## ASPSCR1-TFE3 interactors immunoprecipitated from nuclear extracts of human FU-UR-1 renal carcinoma cells

FU-UR-1 is a human renal cell carcinoma line driven by the ASPSCR1-TFE3 fusion oncoprotein, the product of the t(X;17) translocation that also causes alveolar soft part sarcoma. Nuclear extracts were immunoprecipitated with an antibody against the ASPSCR1 portion of the fusion or with non-specific IgG, and the recovered proteins were compared by isobaric-tag mass spectrometry. The study proposes the segregase VCP/p97, an AAA+ ATPase that forms hexamers, as a co-factor of the fusion at enhancers.

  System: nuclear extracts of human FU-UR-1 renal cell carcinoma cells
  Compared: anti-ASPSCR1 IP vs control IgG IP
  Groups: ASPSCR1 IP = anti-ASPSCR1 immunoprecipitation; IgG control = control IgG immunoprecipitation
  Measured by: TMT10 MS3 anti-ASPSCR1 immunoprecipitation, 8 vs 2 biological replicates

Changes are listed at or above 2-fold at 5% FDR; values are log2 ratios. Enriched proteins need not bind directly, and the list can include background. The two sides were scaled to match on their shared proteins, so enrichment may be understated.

Of 392 proteins compared, 56 were enriched.

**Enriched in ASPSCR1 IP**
NUDT21: +3.1, 8/8 agree, q=0.002; RBBP7: +3.1, 8/8 agree, q=0.001; VCP: +2.9, 8/8 agree, q=0.002; GATAD2B: +2.6, 8/8 agree, q=0.002; MBD2: +2.5, 8/8 agree, q=0.002; MATR3: +2.3, 8/8 agree, q=0.001; ASPSCR1: +2.2, 8/8 agree, q=0.006; SRSF1: +2.1, 8/8 agree, q=0.004; HNRNPA2B1: +2.1, 8/8 agree, q=0.002; PTBP1: +2.1, 8/8 agree, q=0.002; RBMX: +2.1, 8/8 agree, q=0.002; TRA2A: +2.0, 8/8 agree, q=0.002; SRSF7: +1.9, 8/8 agree, q=0.002; WWP1: +1.9, 8/8 agree, q=0.002; MTA2: +1.9, 8/8 agree, q=0.002; SRSF3: +1.9, 8/8 agree, q=0.003; PTBP3: +1.8, 8/8 agree, q=0.002; MBD3: +1.8, 8/8 agree, q=0.002; XRCC6: +1.8, 8/8 agree, q=0.002; RBMXL1: +1.8, 8/8 agree, q=0.006; YTHDC1: +1.8, 8/8 agree, q=0.004; CPSF6: +1.8, 8/8 agree, q=0.002; TRA2B: +1.7, 8/8 agree, q=0.003; ELAVL1: +1.7, 8/8 agree, q=0.002; SAFB: +1.7, 8/8 agree, q=0.002; MTA1: +1.6, 8/8 agree, q=0.002.
NCOA5: +1.6, 8/8 agree, q=0.006; SRSF10: +1.6, 8/8 agree, q=0.005; HNRNPC: +1.5, 8/8 agree, q=0.004; SRSF9: +1.5, 8/8 agree, q=0.002; WWP2: +1.4, 8/8 agree, q=0.006; SRSF4: +1.4, 8/8 agree, q=0.04; HDAC2: +1.4, 8/8 agree, q=0.008; SAFB2: +1.4, 8/8 agree, q=0.007; HNRNPD: +1.3, 8/8 agree, q=0.002; HNRNPA0: +1.3, 8/8 agree, q=0.005; XRCC5: +1.3, 8/8 agree, q=0.004; HNRNPL: +1.3, 8/8 agree, q=0.003; SRSF5: +1.3, 8/8 agree, q=0.02; C4A: +1.3, 8/8 agree, q=0.007; HDAC1: +1.2, 8/8 agree, q=0.005; LUC7L3: +1.2, 8/8 agree, q=0.002; RNPS1: +1.2, 8/8 agree, q=0.003; HNRNPAB: +1.2, 8/8 agree, q=0.005; HNRNPA1: +1.1, 8/8 agree, q=0.004; SLTM: +1.1, 8/8 agree, q=0.004; SNRPC: +1.1, 8/8 agree, q=0.006; SNRPA: +1.1, 8/8 agree, q=0.003; HNRNPA3: +1.1, 8/8 agree, q=0.006; SUGP2: +1.1, 8/8 agree, q=0.006; KHDRBS1: +1.1, 8/8 agree, q=0.02; CPSF4: +1.1, 8/8 agree, q=0.02.
ILF2: +1.0, 8/8 agree, q=0.008; CPSF7: +1.0, 8/8 agree, q=0.004; U2AF2: +1.0, 8/8 agree, q=0.005; HNRNPR: +1.0, 8/8 agree, q=0.008.

VCP ranks among the most enriched proteins alongside ASPSCR1 itself. Several core subunits of the NuRD chromatin-remodelling complex (MTA1, MTA2, GATAD2B, MBD2, MBD3, RBBP7) and matrin-3 are also enriched. Many of the other enriched rows are splicing factors and hnRNPs, which are abundant nuclear RNA-binding proteins and often co-purify nonspecifically in nuclear pull-downs.